FCRLA Fc receptor-like A, Homo sapiens

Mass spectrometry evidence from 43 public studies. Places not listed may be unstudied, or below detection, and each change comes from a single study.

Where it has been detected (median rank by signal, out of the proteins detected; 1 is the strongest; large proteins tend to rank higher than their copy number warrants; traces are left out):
B-ALL cells: rank 500 of 1800 (1 study)
Ramos cells: rank 1100 of 4500 (5 studies, 740 to 2400)
lymphoma cell lines: rank 1900 of 9100 (1 study)
Burkitt lymphoma tumor: rank 1400 of 4900 (1 study)
OCI-Ly1 cells: rank 1900 of 7900 (1 study)
lymphoblastoid cells: rank 1300 of 3600 (2 studies, 880 to 1800)
colorectal tumor: rank 2200 of 10000 (1 study)
JeKo-1 cells: rank 1800 of 5500 (1 study)
chronic lymphocytic leukemia cells: rank 1500 of 3600 (2 studies, 1200 to 1700)
B cells: rank 1200 of 2000 (1 study)
EBC-1 cells: rank 2500 of 7100 (1 study)
RS4;11 cells: rank 2400 of 5800 (1 study)
bone marrow plasma cells: rank 2400 of 4900 (2 studies, 1800 to 3100)
WM239A cells: rank 3400 of 7100 (1 study)
SK-MEL-239 cells: rank 2900 of 4700 (1 study)
SK-MEL-2 cells: rank 3700 of 6600 (1 study)
SD-1 cells: rank 3500 of 5700 (1 study)
SK-MEL-28 cells: rank 4900 of 11000 (1 study)
A375 cells: rank 3500 of 5500 (3 studies, 2700 to 3600)
melanoma cells: rank 4500 of 7400 (1 study)
intestinal organoid monolayers: rank 4300 of 6300 (1 study)
MD55A3 cells: rank 5300 of 7700 (1 study)
HMy2.C1R cells: rank 5300 of 7700 (1 study)
MM.1S cells: rank 5700 of 8300 (1 study)

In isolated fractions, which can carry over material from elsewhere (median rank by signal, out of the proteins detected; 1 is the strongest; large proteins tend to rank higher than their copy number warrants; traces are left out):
P493-6 cells, membranes: rank 240 of 2700 (1 study)
RPMI 8226 cells, cell surface: rank 590 of 2900 (2 studies, 520 to 660)
EBV B lymphoblastoid cells, cell surface: rank 770 of 2700 (1 study)

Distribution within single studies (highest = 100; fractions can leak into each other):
skin cancer cell lines 100, haematopoietic and lymphoid cancer cell lines 23, thyroid cancer cells 18, central nervous system cancer cell lines 18, down to bone cancer cell lines 7
BEL-1 cells cell surface 100, KOPN-8 cells cell surface 99, EBV B lymphoblastoid cells cell surface 71, SEM cells cell surface 47, down to RS4;11 cells cell surface 12
RS4;11 cells 100, SD-1 cells 44
A375 cells 100, G-361 cells 100, SH-4 cells 78, RPMI-7951 cells 28, down to SK-MEL-1 cells 1
Kasumi-10 cells 100, MN-60 cells 88, COG-LL-319h cells 54, KOPN-8 cells 51, down to COG-LL-394h cells 1

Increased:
primary B cells isolated from human peripheral blood and cultured | EBV infection (7 days) vs uninfected | 2.4x (n=3)
primary B cells isolated from human peripheral blood and cultured | EBV infection (14 days) vs uninfected | 3.1x (n=3)
primary B cells isolated from human peripheral blood and cultured | EBV infection (28 days) vs uninfected | 2.6x (n=3)
CD34-positive hematopoietic stem cells from mobilized peripheral blood of healthy donors, expanded in vitro | 14 days on 3D PDMS scaffolds vs day 0 | 4.8x (n=4)
human MP41 uveal melanoma cells expressing Cas9 with a doxycycline-inducible CDS2 sgRNA | doxycycline-induced CDS2 knockout vs DMSO vehicle | 1.9x (n=3)
human OCI-Ly8 diffuse large B cell lymphoma cells | EZH2 inhibitor vs DMSO | 1.6x (n=4)
human OCI-Ly8 diffuse large B cell lymphoma cells | DOT1L inhibitor plus EZH2 inhibitor vs DMSO | 1.5x (n=4)
in vitro differentiated human SGBS adipocytes | rosiglitazone vs DMSO (8 days) | 2.3x (n=3)
in vitro differentiated human SGBS adipocytes | 10 µM TBBPS vs DMSO (8 days) | 3.3x (n=4)
in vitro differentiated human SGBS adipocytes | 10 µM TCBPS vs DMSO (8 days) | 3.5x (n=4)
human SK-MEL-239 BRAF V600E melanoma cells | KSR1 knockout vs parental | 3x (n=3)

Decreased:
human A375 melanoma cells | riboflavin-deficient vs 1 µM riboflavin medium, 144 h | 2.6x (n=5)
primary chronic lymphocytic leukemia B cells from peripheral blood of patients, cultured ex vivo | 12 h after BCR stimulation vs before stimulation | 2.6x (n=6)
primary chronic lymphocytic leukemia B cells from peripheral blood of patients, cultured ex vivo | 24 h after BCR stimulation vs before stimulation | 5.7x (n=6)
primary chronic lymphocytic leukemia B cells from peripheral blood of patients, cultured ex vivo | 48 h after BCR stimulation vs before stimulation | 9.7x (n=6)
primary chronic lymphocytic leukemia B cells from peripheral blood of patients, cultured ex vivo | 96 h after BCR stimulation vs before stimulation | 6.4x (n=6)
in vitro differentiated human SGBS adipocytes | 10 µM TBBPA vs DMSO (4 days) | quantified only in DMSO 4 days (n=4)
in vitro differentiated human SGBS adipocytes | 10 µM TBBPA vs DMSO (8 days) | quantified only in DMSO 8 days (n=4)
PMA-differentiated human THP-1 macrophages | MVA infection (12 h) vs mock-infected (12 h) | 2x (n=2)
PMA-differentiated human THP-1 macrophages | MVA infection with cytosine arabinoside (12 h) vs mock-infected (12 h) | 2x (n=2)

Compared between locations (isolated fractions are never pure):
Homo sapiens cell surface | RS4;11 B-ALL cells vs EBV B lymphoblastoid cells | 5.9x lower (n=3)